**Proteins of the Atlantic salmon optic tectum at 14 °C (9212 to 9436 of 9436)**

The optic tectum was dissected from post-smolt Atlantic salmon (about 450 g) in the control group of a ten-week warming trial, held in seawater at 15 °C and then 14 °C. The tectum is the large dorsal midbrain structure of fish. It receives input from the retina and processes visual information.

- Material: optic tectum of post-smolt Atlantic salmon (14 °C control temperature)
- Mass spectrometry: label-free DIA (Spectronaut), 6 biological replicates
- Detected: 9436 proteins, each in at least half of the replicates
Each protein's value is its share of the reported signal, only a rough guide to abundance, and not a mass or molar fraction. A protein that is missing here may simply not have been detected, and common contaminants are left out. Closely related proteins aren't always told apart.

LOC106610306 (Caspase-6-like isoform X1) [A0A1S3SL42]: 1.5 ppm, seen in 4 of 6; LOC106587150 (MTSS1-like protein isoform X1) [A0A1S3PSM9]: 1.5 ppm; kndc1 (Protein very KIND isoform X1) [A0A1S3RUM6]: 1.5 ppm, seen in 3 of 6; LOC106592201 (Coatomer subunit beta'-like) [A0A1S3QG57]: 1.5 ppm, seen in 3 of 6; LOC106612083 (Integrator complex subunit 5-like) [A0A1S3SVM8]: 1.5 ppm; THYN1 (Thymocyte nuclear protein 1) [B5XB64]: 1.5 ppm, seen in 3 of 6; LOC106566780 (Cadherin EGF LAG seven-pass G-type receptor 3-like) [A0A1S3LI69]: 1.5 ppm; LOC106566180 (Collagen alpha-1(II) chain-like) [A0A1S3LG75]: 1.5 ppm, seen in 3 of 6; LOC106582087 (alpha-1,2-Mannosidase) [A0A1S3NY36]: 1.5 ppm, seen in 4 of 6; k0020 (K0020 protein isoform X1) [B5X3V8]: 1.5 ppm; rpp30 (Ribonuclease P protein subunit p30 isoform X1) [A0A1S3Q342]: 1.4 ppm, seen in 3 of 6; LOC106582846 (Contactin-4-like) [A0A1S3P2K0]: 1.4 ppm, seen in 4 of 6.
LOC106581857 (Uncharacterized protein LOC106581857 isoform X1) [A0A1S3NWH4]: 1.4 ppm, seen in 3 of 6; ppcdc (Phosphopantothenoylcysteine decarboxylase) [A0A1S3PE40]: 1.4 ppm; LOC106611780 (ETS-related transcription factor Elf-2-like isoform X1) [A0A1S3SU27]: 1.4 ppm, seen in 3 of 6; LOC106593404 (Non-syndromic hearing impairment protein 5 homolog) [A0A1S3QJK0]: 1.4 ppm; LOC106583496 (Prosaposin receptor GPR37L1-like) [A0A1S3P6I0]: 1.4 ppm; mef2d (Myocyte-specific enhancer factor 2D isoform X1) [A0A1S3NQP1]: 1.4 ppm; usp12 (Ubiquitin carboxyl-terminal hydrolase 12) [C0HB46]: 1.4 ppm, seen in 4 of 6; LOC106604826 (Dedicator of cytokinesis protein 2-like) [A0A1S3RSU6]: 1.4 ppm, seen in 3 of 6; LOC106601059 (Dedicator of cytokinesis protein 7-like isoform X1) [A0A1S3R8I1]: 1.4 ppm, seen in 5 of 6; LOC100286410 (Collagen alpha-1(II) chain isoform X1) [A0A1S3MCU3]: 1.4 ppm, seen in 3 of 6; LOC106589924 (CB1 cannabinoid receptor-interacting protein 1) [A0A1S3Q7C5]: 1.4 ppm, seen in 3 of 6; LOC106566275 (RING-type E3 ubiquitin transferase) [A0A1S3LGI7]: 1.4 ppm, seen in 4 of 6.
LOC106585214 (Syntaxin-binding protein 1-like isoform X1) [A0A1S3PGB1]: 1.4 ppm; LOC106604316 (RUN and FYVE domain-containing protein 1-like isoform X1) [A0A1S3RPQ3]: 1.4 ppm, seen in 3 of 6; LOC106565346 (peptidylprolyl isomerase) [A0A1S3LAG4]: 1.4 ppm; LOC106565225 (V-set and transmembrane domain-containing protein 2-like protein) [A0A1S3LAS2]: 1.4 ppm, seen in 3 of 6; COG8 (Conserved oligomeric Golgi complex subunit 8) [C0HAM3]: 1.4 ppm, seen in 5 of 6; LOC106561393 (Thromboxane-A synthase-like) [A0A1S3KR56]: 1.3 ppm; LOC106577208 (Hypoxia-inducible factor 1-alpha inhibitor) [A0A1S3N562]: 1.3 ppm, seen in 3 of 6; LOC106606070 (Nuclear factor NF-kappa-B p100 subunit-like isoform X1) [A0A1S3RZK5]: 1.3 ppm, seen in 3 of 6; LOC106581519 (Small G protein signaling modulator 2-like) [A0A1S3NV17]: 1.3 ppm, seen in 5 of 6; LOC106580205 (Transcriptional repressor p66-beta-like isoform X1) [A0A1S3NMQ7]: 1.3 ppm, seen in 5 of 6; LOC106563574 (APC membrane recruitment protein 2-like) [A0A1S3L1S3]: 1.3 ppm, seen in 4 of 6; LOC106598838 (Vesicle-trafficking protein SEC22b-B-like) [A0A1S3QYY9]: 1.3 ppm, seen in 5 of 6.
LOC106600909 (Procollagen galactosyltransferase 1-like) [A0A1S3R7P9]: 1.3 ppm, seen in 3 of 6; ergic1 (Endoplasmic reticulum-Golgi intermediate compartment protein) [A0A1S3QCQ0]: 1.3 ppm, seen in 3 of 6; LOC106604157 (Synaptopodin-like) [A0A1S3RP56]: 1.3 ppm, seen in 3 of 6; galnt5 (Polypeptide N-acetylgalactosaminyltransferase) [A0A1S3NWM6]: 1.3 ppm, seen in 3 of 6; ncor1 (Nuclear receptor corepressor 1 isoform X1) [A0A1S3LS24]: 1.3 ppm, seen in 3 of 6; LOC106581410 (Protein NLRC3-like isoform X1) [A0A1S3NUK7]: 1.3 ppm; LOC106574695 (Serine/threonine-protein kinase 11-interacting protein) [A0A1S3MSH3]: 1.3 ppm, seen in 5 of 6; LOC106585118 (Vesicle-associated membrane protein 8-like isoform X2) [A0A1S3PFQ6]: 1.3 ppm, seen in 3 of 6; LOC106593764 (Receptor-type tyrosine-protein phosphatase-like N) [A0A1S3QKQ9]: 1.3 ppm; zc3h11a (Zinc finger CCCH domain-containing protein 11A) [A0A1S3L8U4]: 1.3 ppm; LOC106611934 (Lysine-specific demethylase) [A0A1S3SUR9]: 1.2 ppm, seen in 5 of 6; LOC106560435 (Histone-binding protein N1/N2-like isoform X1) [A0A1S3KJ92]: 1.2 ppm, seen in 3 of 6.
LOC106580204 (Bromodomain-containing protein 3-like isoform X1) [A0A1S3NM55]: 1.2 ppm, seen in 4 of 6; LOC106564993 (N-acetylmuramoyl-L-alanine amidase-like) [A0A1S3L7S4]: 1.2 ppm, seen in 4 of 6; LOC106608656 (Regulator of G-protein signaling 12-like isoform X1) [A0A1S3SD02]: 1.2 ppm, seen in 4 of 6; LOC106610680 (SH3 and cysteine-rich domain-containing protein-like) [A0A1S3SMQ9]: 1.2 ppm, seen in 3 of 6; LOC106599575 (5'-3' exoribonuclease 1) [A0A1S3R3N7]: 1.2 ppm; LOC106571478 (Fasciculation and elongation protein zeta-2-like isoform X1) [A0A1S3MAA2]: 1.2 ppm; LOC106571351 (Syntaxin-7-like) [A0A1S3M9V5]: 1.2 ppm, seen in 5 of 6; LOC106607361 (Insulin-like growth factor-binding protein complex acid labile subunit) [A0A1S3S5X3]: 1.2 ppm, seen in 4 of 6; PDCD4 (Programmed cell death protein 4) [B5X243]: 1.2 ppm, seen in 3 of 6; LOC106604453 (Protein diaphanous homolog 2-like) [A0A1S3RQM7]: 1.2 ppm; arfrp1 (ADP-ribosylation factor-related protein 1) [A0A1S3P7H1]: 1.2 ppm; LOC106584753 (Anoctamin) [A0A1S3PDT8]: 1.2 ppm.
LOC106603225 (FERM domain-containing protein 6-like) [A0A1S3RIA7]: 1.2 ppm; LOC106592925 (Cilia- and flagella-associated protein 300) [A0A1S3QIC3]: 1.2 ppm, seen in 3 of 6; LOC106612208 (FERM and PDZ domain-containing protein 3-like isoform X1) [A0A1S3SWD2]: 1.2 ppm; LOC100194660 (Y-box binding protein-2 isoform X1) [A0A1S3LJJ2]: 1.2 ppm, seen in 3 of 6; LOC106612876 (Periostin-like isoform X1) [A0A1S3T049]: 1.2 ppm, seen in 4 of 6; LOC106562104 (AMP deaminase) [A0A1S3KU02]: 1.2 ppm, seen in 3 of 6; LOC106566813 (Immunoglobulin superfamily member 21-like isoform X1) [A0A1S3LJL8]: 1.2 ppm, seen in 3 of 6; tlr3 (Toll-like receptor 3) [M1ZMQ4]: 1.2 ppm, seen in 3 of 6; ccd22 (Coiled-coil domain-containing protein 22) [A0A1S3LI49]: 1.2 ppm; kdm4a ([histone H3]-trimethyl-L-lysine(9) demethylase) [A0A1S3KJ87]: 1.2 ppm, seen in 3 of 6; LOC106602731 (guanylate cyclase) [A0A1S3RGP1]: 1.2 ppm, seen in 4 of 6; LOC106566686 (5'-(N(7)-methylguanosine 5'-triphospho)-[mRNA] hydrolase) [A0A1S3LIT4]: 1.1 ppm.
LOC106570026 (Elongin-A) [A0A1S3M2Y5]: 1.1 ppm; LOC106563676 (NHS-like protein 2 isoform X1) [A0A1S3L1U5]: 1.1 ppm, seen in 5 of 6; cpsf7 (Cleavage and polyadenylation specificity factor subunit 7 isoform X1) [A0A1S3PW32]: 1.1 ppm, seen in 3 of 6; PHS1 (Very-long-chain (3R)-3-hydroxyacyl-CoA dehydratase) [B5XG51]: 1.1 ppm; spg20 (Spartin isoform X1) [A0A1S3L2T1]: 1.1 ppm, seen in 3 of 6; LOC106585543 (GTPase-activating protein and VPS9 domain-containing protein 1-like isoform X1) [A0A1S3PIB0]: 1.1 ppm; LOC106561081 (Nucleobindin-2-like) [A0A1S3KPE0]: 1.1 ppm, seen in 3 of 6; LOC106564943 (YLP motif-containing protein 1-like) [A0A1S3L7M8]: 1.1 ppm, seen in 5 of 6; NOG1 (Nucleolar GTP-binding protein 1) [B5X451]: 1.1 ppm, seen in 4 of 6; LOC106569967 (Zinc finger protein 384-like isoform X1) [A0A1S3PYX4]: 1.1 ppm; LOC106601224 (ADP-ribosylation factor-binding protein GGA1-like) [A0A1S3R8P5]: 1.1 ppm, seen in 5 of 6; LOC106572931 (DEP domain-containing mTOR-interacting protein-like) [A0A1S3MIH4]: 1.1 ppm.
LOC106605561 (Uncharacterized protein LOC106605561) [A0A1S3RX55]: 1.1 ppm, seen in 3 of 6; LOC106603739 (Phosphodiesterase) [A0A1S3RLX2]: 1.1 ppm, seen in 3 of 6; LOC106583849 (Adhesive plaque matrix protein-like) [A0A1S3P8K8]: 1.1 ppm; LOC106608406 (RNA methyltransferase) [A0A1S3SBU1]: 1.1 ppm, seen in 4 of 6; LOC106592823 (Ryanodine receptor 2-like) [A0A1S3QHY6]: 1.1 ppm; LOC106584731 (Amyloid beta A4 precursor protein-binding family A member 1-like) [A0A1S3PDR1]: 1.1 ppm; LOC106582065 (Zinc finger MYM-type protein 2-like isoform X1) [A0A1S3NY94]: 1.1 ppm; nol8 (Nucleolar protein 8 isoform X1) [A0A1S3P8C2]: 1.1 ppm, seen in 4 of 6; LOC106571313 (Ribosome production factor 2 homolog) [A0A1S3M941]: 1.1 ppm, seen in 4 of 6; LOC106612582 (Vitamin K-dependent protein S-like isoform X1) [A0A1S3SYC9]: 1.1 ppm; LOC106613093 (Zinc finger protein 883-like) [A0A1S3T1P0]: 1.1 ppm; LOC106582688 (SRSF protein kinase 1-like isoform X1) [A0A1S3P1E8]: 1.1 ppm.
LOC106594836 (Uncharacterized protein LOC106594836) [A0A1S3QNR1]: 1.1 ppm, seen in 5 of 6; LOC100196092 (BTB/POZ domain-containing adapter for CUL3-mediated RhoA degradation protein 3) [A0A1S3PIW3]: 1 ppm; LOC106562236 (Trichohyalin-like) [A0A1S3KUU8]: 1 ppm, seen in 4 of 6; ankrd13a (Ankyrin repeat domain-containing protein 13A isoform X1) [A0A1S3PIY9]: 1 ppm, seen in 5 of 6; LOC106568650 (S-arrestin-like) [A0A1S3LUT6]: 1 ppm, seen in 4 of 6; LICH (Lipase) [B5X162]: 1 ppm, seen in 3 of 6; MED18 (Mediator of RNA polymerase II transcription subunit 18) [B5X674]: 1 ppm, seen in 5 of 6; LOC106562909 (28S ribosomal protein S24, mitochondrial-like) [A0A1S3KXR5]: 1 ppm; LOC106590019 (WW domain-containing adapter protein with coiled-coil-like) [A0A1S3Q7Q5]: 0.99 ppm, seen in 4 of 6; LOC106605771 (Uncharacterized protein LOC106605771 isoform X1) [A0A1S3RY57]: 0.99 ppm, seen in 4 of 6; LOC106599730 (Sister chromatid cohesion protein PDS5 homolog A-like) [A0A1S3R2C0]: 0.98 ppm, seen in 3 of 6; LOC106589953 (Nucleolar and coiled-body phosphoprotein 1-like isoform X1) [A0A1S3Q7D2]: 0.98 ppm, seen in 3 of 6.
LOC106566833 (Properdin-like) [A0A1S3LII4]: 0.98 ppm, seen in 4 of 6; REQU (Zinc finger protein ubi-d4) [C0H9G1]: 0.97 ppm, seen in 3 of 6; cssa04h5orf24 (UPF0461 protein C5orf24 homolog isoform X1) [A0A1S3RPL9]: 0.97 ppm, seen in 5 of 6; I2BP1 (Interferon regulatory factor 2-binding protein 1) [C0H9L4]: 0.97 ppm, seen in 3 of 6; LOC106609540 (Ankyrin repeat and sterile alpha motif domain-containing protein 1B-like) [A0A1S3SHY1]: 0.97 ppm; LASS2 (LAG1 homolog, ceramide synthase 2) [B5X4H5]: 0.97 ppm, seen in 3 of 6; LOC106612109 (Muscleblind-like protein 3 isoform X1) [A0A1S3SVT3]: 0.96 ppm, seen in 5 of 6; LOC106604383 (Uncharacterized protein) [A0A1S3RQ88]: 0.96 ppm, seen in 4 of 6; LOC106586920 (Translation initiation factor IF-2-like) [A0A1S3PR35]: 0.95 ppm; LOC106570198 (Transcriptional repressor p66-beta-like isoform X1) [A0A1S3M3V7]: 0.95 ppm; LOC106566335 (Uncharacterized protein LOC106566335) [A0A1S3LFL2]: 0.95 ppm; LOC106612892 (DNA-directed RNA polymerase II subunit RPB4) [A0A1S3T089]: 0.94 ppm.
hivep2 (Transcription factor HIVEP2) [A0A1S3S8L9]: 0.93 ppm, seen in 3 of 6; LOC106604078 (Uracil phosphoribosyltransferase homolog) [A0A1S3RQE7]: 0.93 ppm, seen in 3 of 6; LOC106576628 (Serine/threonine-protein kinase WNK4-like) [A0A1S3N1R6]: 0.93 ppm; LOC106587419 (Prolyl 3-hydroxylase OGFOD1) [A0A1S3PUD6]: 0.91 ppm, seen in 3 of 6; LOC106612673 (Tubulin-specific chaperone cofactor E-like protein) [A0A1S3SYY4]: 0.91 ppm, seen in 4 of 6; LOC106567832 (RING finger protein 214-like) [A0A1S3LQ09]: 0.88 ppm, seen in 4 of 6; LOC106572909 (Laminin subunit alpha-5-like) [A0A1S3MIS2]: 0.87 ppm, seen in 3 of 6; LOC106575705 (Probable 8-oxo-dGTP diphosphatase NUDT15) [A0A1S3MXL5]: 0.86 ppm, seen in 3 of 6; cfap52 (Cilia- and flagella-associated protein 52) [A0A1S3PS89]: 0.86 ppm, seen in 3 of 6; dph2 (2-(3-amino-3-carboxypropyl)histidine synthase subunit 2) [B5DG09]: 0.85 ppm, seen in 3 of 6; LOC106584812 (Protein groucho-2-like) [A0A1S3PE50]: 0.85 ppm, seen in 5 of 6; HAX1 (HCLS1-associated protein X-1) [B5X1D8]: 0.84 ppm, seen in 5 of 6.
LOC106578026 (AIG1-type G domain-containing protein) [A0A1S3N9D5]: 0.83 ppm, seen in 3 of 6; LOC106568697 (Abl interactor 1-like isoform X1) [A0A1S3LUS1]: 0.81 ppm, seen in 5 of 6; ZIC1 (Zinc finger protein ZIC 1) [B5X4I6]: 0.81 ppm, seen in 5 of 6; LOC106574627 (Rho guanine nucleotide exchange factor 7-like isoform X3) [A0A1S3MSG8]: 0.81 ppm, seen in 4 of 6; LOC106603631 (Myb-binding protein 1A-like protein) [A0A1S3RMR3]: 0.81 ppm, seen in 3 of 6; LOC106612058 (LON peptidase N-terminal domain and RING finger protein 1-like) [A0A1S3SVI0]: 0.8 ppm, seen in 3 of 6; LOC106563159 (Splicing factor, suppressor of white-apricot homolog isoform X1) [A0A1S3KYV7]: 0.79 ppm, seen in 5 of 6; LOC106577628 (Thyroid receptor-interacting protein 6-like) [A0A1S3N7H0]: 0.79 ppm, seen in 5 of 6; LOC106612728 (Transmembrane protease serine 13-like) [A0A1S3SZ94]: 0.79 ppm, seen in 3 of 6; LOC106562092 (Nuclear factor of activated T-cells 5-like isoform X1) [A0A1S3KU58]: 0.78 ppm; LOC106583261 (cathepsin X) [A0A1S3P500]: 0.78 ppm; LOC106611142 (Transmembrane protein 87A-like) [A0A1S3SQ93]: 0.77 ppm.
LOC106565831 (EGF domain-specific O-linked N-acetylglucosamine transferase-like) [A0A1S3LD40]: 0.76 ppm; LOC106589477 (SAP30-binding protein-like isoform X1) [A0A1S3Q6F3]: 0.76 ppm, seen in 4 of 6; LOC106576445 (Apoptotic protease-activating factor 1-like isoform X1) [A0A1S3SI21]: 0.75 ppm; panx1 (Pannexin) [A0A1S3RJJ6]: 0.75 ppm, seen in 4 of 6; LOC106579183 (Ubiquitin carboxyl-terminal hydrolase 31-like isoform X1) [A0A1S3NGE5]: 0.75 ppm; LOC106575406 (Unconventional myosin-X-like) [A0A1S3MWA0]: 0.72 ppm, seen in 5 of 6; LOC106609911 (Pleiotropic regulator 1-like) [A0A1S3SJB3]: 0.72 ppm, seen in 5 of 6; LOC106607748 (Low-density lipoprotein receptor-related protein 11-like isoform X1) [A0A1S3S850]: 0.72 ppm, seen in 3 of 6; polr3a (DNA-directed RNA polymerase subunit) [A0A1S3N5Z8]: 0.71 ppm, seen in 5 of 6; GNA1 (Glucosamine 6-phosphate N-acetyltransferase) [B5X977]: 0.71 ppm, seen in 3 of 6; RM15 (39S ribosomal protein L15, mitochondrial) [B5XDE3]: 0.7 ppm, seen in 5 of 6; gemin6 (Gem-associated protein 6 isoform X1) [A0A1S3L7Y5]: 0.7 ppm, seen in 4 of 6.
LOC106573819 (KH homology domain-containing protein 4) [A0A1S3MP99]: 0.7 ppm, seen in 5 of 6; LOC106582906 (Protein kinase C-binding protein 1-like isoform X1) [A0A1S3P310]: 0.7 ppm, seen in 5 of 6; LOC106613666 (Unconventional myosin-IXb-like isoform X1) [A0A1S3T4W5]: 0.69 ppm, seen in 5 of 6; LOC106566344 (Interleukin-1 receptor-associated kinase 1-like isoform X1) [A0A1S3LFM6]: 0.67 ppm; RB24B (RNA-binding protein 24-B) [B5X4V2]: 0.67 ppm, seen in 3 of 6; ncdn (Neurochondrin) [A0A1S3M311]: 0.66 ppm; LOC106608894 (RNA-binding protein 4B-like isoform X1) [A0A1S3SDZ5]: 0.65 ppm, seen in 3 of 6; LOC106564051 (PDZ and LIM domain protein 5-like isoform X1) [A0A1S3L3K3]: 0.62 ppm, seen in 3 of 6; ppp4r3b (Serine/threonine-protein phosphatase 4 regulatory subunit 3B isoform X1) [A0A1S3N4N1]: 0.62 ppm, seen in 3 of 6; LOC100286703 (DnaJ homolog subfamily A member 2) [A0A1S3PTN7]: 0.61 ppm, seen in 5 of 6; LOC106605995 (Nibrin-like isoform X1) [A0A1S3RZ65]: 0.6 ppm, seen in 3 of 6; LOC106606537 (Na(+)/H(+) exchange regulatory cofactor NHE-RF2-like) [A0A1S3S1W0]: 0.6 ppm, seen in 3 of 6.
LOC106588845 (Chromobox protein homolog 3-like isoform X1) [A0A1S3Q1N9]: 0.6 ppm, seen in 5 of 6; GOLM1 (Golgi membrane protein 1) [B5X308]: 0.6 ppm, seen in 5 of 6; clcc1 (Chloride channel CLIC-like protein 1) [A0A1S3MUG1]: 0.6 ppm; LOC106588003 (Actin cytoskeleton-regulatory complex protein PAN1-like isoform X1) [A0A1S3PWT7]: 0.59 ppm, seen in 5 of 6; LOC106585233 (F-box only protein 21-like isoform X1) [A0A1S3PGH3]: 0.59 ppm, seen in 5 of 6; S27A2 (Very long-chain acyl-CoA synthetase) [B5X460]: 0.59 ppm, seen in 5 of 6; LOC106602420 (Endoribonuclease Dicer) [A0A1S3RFG8]: 0.56 ppm, seen in 3 of 6; gemin8 (Gem-associated protein 8) [A0A1S3MWT7]: 0.55 ppm, seen in 4 of 6; ci023 (Alba-like protein C9orf23 isoform X1) [B5XCP9]: 0.54 ppm, seen in 3 of 6; LOC106576430 (Cytoskeleton-associated protein 4-like) [A0A1S3N182]: 0.53 ppm, seen in 3 of 6; RBM19 (Probable RNA-binding protein 19) [B5X4L4]: 0.53 ppm, seen in 4 of 6; aptx (Aprataxin) [B5DG60]: 0.53 ppm, seen in 3 of 6.
LOC106582829 (Parathymosin-like) [A0A1S3P2D1]: 0.53 ppm, seen in 3 of 6; LOC106565712 (Prothymosin alpha-like isoform X1) [A0A1S3LCA8]: 0.53 ppm, seen in 5 of 6; LOC106581149 (Protein turtle homolog B-like isoform X1) [A0A1S3NSU2]: 0.53 ppm, seen in 4 of 6; LOC106603269 (Alpha-L-fucosidase) [A0A1S3RIV6]: 0.53 ppm, seen in 3 of 6; TOE1 (Target of EGR1 protein 1) [B5X2G8]: 0.52 ppm, seen in 3 of 6; LOC106568322 (Protein transport protein Sec31A-like isoform X1) [A0A1S3LTY8]: 0.51 ppm, seen in 3 of 6; LOC106581903 (Homeobox protein PKNOX1-like isoform X1) [A0A1S3NWP4]: 0.5 ppm, seen in 5 of 6; LOC106568712 (ADP-dependent glucokinase-like) [A0A1S3LW41]: 0.5 ppm, seen in 4 of 6; znf326 (DBIRD complex subunit ZNF326) [A0A1S3QZ68]: 0.49 ppm, seen in 3 of 6; LOC106585706 (Annexin) [A0A1S3PJ79]: 0.49 ppm; LOC106609106 (Cysteine-rich with EGF-like domain protein 2 isoform X1) [A0A1S3SF81]: 0.47 ppm, seen in 3 of 6; LOC106586462 (Zinc finger protein 385B-like isoform X1) [A0A1S3PPT2]: 0.46 ppm, seen in 3 of 6.
LOC106603068 (Serine/arginine repetitive matrix protein 1-like isoform X1) [A0A1S3RHE5]: 0.45 ppm, seen in 4 of 6; TXND9 (Thioredoxin domain-containing protein 9) [B5XD78]: 0.44 ppm, seen in 3 of 6; LOC106602550 (Uncharacterized protein isoform X1) [A0A1S3RED1]: 0.44 ppm, seen in 3 of 6; LOC106572060 (Contactin-3-like isoform X1) [A0A1S3MEE7]: 0.43 ppm, seen in 3 of 6; LOC106585212 (Neural proliferation differentiation and control protein 1-like) [A0A1S3PG89]: 0.42 ppm, seen in 4 of 6; LOC106589870 (Paralemmin-3-like isoform X1) [A0A1S3Q734]: 0.4 ppm, seen in 3 of 6; LOC106564685 (Myosin-9-like isoform X1) [A0A1S3L5Z9]: 0.39 ppm, seen in 4 of 6; LOC106601099 (Myoferlin-like) [A0A1S3R806]: 0.37 ppm, seen in 3 of 6; LOC106581119 (Non-histone chromosomal protein HMG-14-like) [A0A1S3NSF9]: 0.37 ppm, seen in 4 of 6; LOC106563577 (Coiled-coil domain-containing protein 82-like) [A0A1S3L1C8]: 0.37 ppm, seen in 3 of 6; LOC106574128 (Acyl-CoA dehydrogenase family member 10-like) [A0A1S3MPS7]: 0.35 ppm, seen in 3 of 6; LOC106591049 (Phosphatidylinositol 3,4,5-trisphosphate 5-phosphatase 2A-like) [A0A1S3QD01]: 0.32 ppm, seen in 5 of 6.
LOC106611235 (Complement component C1q receptor-like) [A0A1S3SQT6]: 0.3 ppm; LOC106608655 (Myb/SANT-like DNA-binding domain-containing protein 1 isoform X1) [A0A1S3SD01]: 0.28 ppm, seen in 3 of 6; ssfa2 (Sperm-specific antigen 2 isoform X1) [A0A1S3NZD0]: 0.28 ppm, seen in 4 of 6; LOC106610750 (Conserved oligomeric Golgi complex subunit 2) [A0A1S3SN39]: 0.27 ppm, seen in 3 of 6; LOC106595727 (Serine/threonine-protein kinase WNK1-like) [A0A1S3QT42]: 0.26 ppm; prkaa1 (Acetyl-CoA carboxylase kinase) [A0A1S3KY68]: 0.25 ppm; LOC106587086 (Tetraspanin) [A0A1S3PS39]: 0.24 ppm; LOC106605607 (Urokinase plasminogen activator surface receptor-like) [A0A1S3RXE0]: 0.24 ppm, seen in 3 of 6; LOC106561623 (MAP7 domain-containing protein 2-like) [A0A1S3KR99]: 0.21 ppm, seen in 4 of 6; LOC106566874 (RING-type E3 ubiquitin transferase) [A0A1S3LK14]: 0.2 ppm, seen in 4 of 6; LOC106585783 (Fibrinogen C domain-containing protein 1-like) [A0A1S3PJN5]: 0.18 ppm, seen in 3 of 6; LOC106609954 (E3 ubiquitin-protein ligase ZFP91-like isoform X1) [A0A1S3SJH6]: 0.18 ppm, seen in 5 of 6.
nadsyn1 (Glutamine-dependent NAD(+) synthetase) [A0A1S3KUT1]: 0.14 ppm, seen in 3 of 6; LOC106568168 (Rapamycin-insensitive companion of mTOR-like isoform X1) [A0A1S3LRX7]: 0.14 ppm, seen in 3 of 6; LOC106572951 (ATP-binding cassette sub-family D member 1-like) [A0A1S3MIJ1]: 0.11 ppm, seen in 3 of 6; LOC106610674 (Lysine-specific histone demethylase) [A0A1S3SMM8]: 0.1 ppm, seen in 3 of 6; acbd5 (Acyl-CoA-binding domain-containing protein 5) [A0A1S3QB62]: 0.096 ppm, seen in 5 of 6; LOC106578757 (Zinc finger MIZ domain-containing protein 1-like) [A0A1S3ND29]: 0.029 ppm, seen in 4 of 6; LOC106585522 (E1A-binding protein p400-like isoform X1) [A0A1S3PIT2]: 0.022 ppm, seen in 4 of 6; LOC106594001 (Zinc finger protein 883-like isoform X2) [A0A1S3QS90]: 0.022 ppm, seen in 5 of 6; LOC106577049 (Serine protease HTRA1A-like) [A0A1S3N403]: 0.00029 ppm, seen in 3 of 6.